# WDR44 (WD repeat domain 44), Chlorocebus sabaeus [A0A0D9S095]

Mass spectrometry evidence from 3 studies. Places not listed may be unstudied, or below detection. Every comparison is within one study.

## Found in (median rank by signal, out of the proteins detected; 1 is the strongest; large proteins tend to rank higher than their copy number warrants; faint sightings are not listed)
Vero E6 cells (Chlorocebus sabaeus with Severe acute respiratory syndrome coronavirus 2)  #2700 of 6100 (1 study)
Vero E6 cells  #2700 of 5100 (2 studies, 2600 to 2800)
COS-7 cells  #4800 of 7900 (1 study)